**DNA-binding protein HU-beta (hupB), Escherichia coli [P0ACF4]**

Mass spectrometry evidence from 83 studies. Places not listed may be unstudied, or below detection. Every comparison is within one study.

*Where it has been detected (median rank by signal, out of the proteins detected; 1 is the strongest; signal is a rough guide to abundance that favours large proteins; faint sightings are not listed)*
- cultured cells (Escherichia coli with Piromyces finnis) | no. 60 of 1600 (1 study)
- cultured cells (Escherichia coli with Escherichia phage hildybeyeler) | no. 120 of 2400 (1 study)
- cultured cells (Escherichia coli with Escherichia virus T7) | no. 150 of 2700 (1 study)
- cultured cells | no. 140 of 1600 (69 studies, middle half 100 to 320)
- cultured cells (Escherichia coli with Eggerthella lenta) | no. 140 of 1300 (1 study)
- adhered cells | no. 150 of 1000 (1 study)
- biofilm | no. 510 of 2100 (2 studies, 320 to 690)
- SNU-C5 cells (Homo sapiens with Escherichia coli) | no. 4300 of 9100 (1 study)

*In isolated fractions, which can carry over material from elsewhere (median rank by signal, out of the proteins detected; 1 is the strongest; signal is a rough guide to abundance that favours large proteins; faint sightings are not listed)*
- cultured cells, soluble high molecular weight fraction | no. 14 of 1800 (1 study)
- cultured cells, biomineralized gold nanoparticles | no. 5 of 230 (1 study)
- cultured cells, insoluble fraction | no. 80 of 2000 (2 studies, 62 to 97)
- cultured cells, inclusion bodies | no. 93 of 1100 (1 study)
- cultured cells, soluble fraction | no. 190 of 2100 (1 study)
- cultured cells, Tris-soluble fraction | no. 150 of 830 (1 study)
- cultured cells, ribosomes | no. 140 of 660 (1 study)
- cultured cells, extracellular vesicles | no. 180 of 750 (1 study)
- culture medium (Escherichia phage lambda with Escherichia coli) | no. 400 of 1500 (1 study)

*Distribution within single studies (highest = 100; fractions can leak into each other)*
- fractions of cultured cells: membrane vesicles, gradient fraction 2 100, membrane vesicles, gradient fraction 11 36, membranes 34, membrane vesicles, gradient fraction 3 27, down to membrane vesicles, gradient fraction 4 13
- fractions of cultured cells: Tris-soluble fraction 100

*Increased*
- norvaline added vs no addition, editing-deficient IleRS with clpB deletion, in Escherichia coli K-12 cells: 3.1x (n=4)
- evolved K4Me1 vs K4e parental strain, in engineered formatotrophic Escherichia coli K4 strains: 1.7x (n=3)
- evolved K4Me2 vs K4e parental strain, in engineered formatotrophic Escherichia coli K4 strains: 1.7x (n=3)
- EPEC-0 infection (2 h) vs uninfected, in human SNU-C5 colorectal cancer cells: 7.1x (n=2)
- EPEC-2 infection (2 h) vs uninfected, in human SNU-C5 colorectal cancer cells: 27x (n=2)
- EPEC-1 TirAA infection (2 h) vs uninfected, in human SNU-C5 colorectal cancer cells: 37x (n=2)

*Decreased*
- dnaKJ deletion vs wild type, in Escherichia coli MG1655 cells grown in LB: 1.5x (n=2)
- 90 min outgrowth vs stationary phase (0 min), in Escherichia coli K-12 cells growing in LB: 1.8x (n=2)

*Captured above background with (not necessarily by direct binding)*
- RpoB-SPA pull-down vs untagged K12 mock pull-down, in anti-FLAG pull-downs from Escherichia coli K12 lysate with TEV elution: 18x (n=3, technical repeats)
- RpoC-3xFLAG pull-down vs no-FLAG control pull-down, in anti-FLAG pull-downs from formaldehyde-crosslinked Escherichia coli MG1655 cultures: 2.6x (n=3)
- DXPS-ABP 1 adduct pull-down vs biotin control, in pull-downs from Escherichia coli MG1655 lysate with immobilized DXPS-ABP 1 adducts: 2.2x (n=3, technical repeats)

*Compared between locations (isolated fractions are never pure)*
- Tris/Triton X-100-soluble fraction vs Tris-soluble fraction, in Escherichia coli K-12 MG1655 cells grown in LB to early stationary phase: quantified only in Tris-soluble (n=3)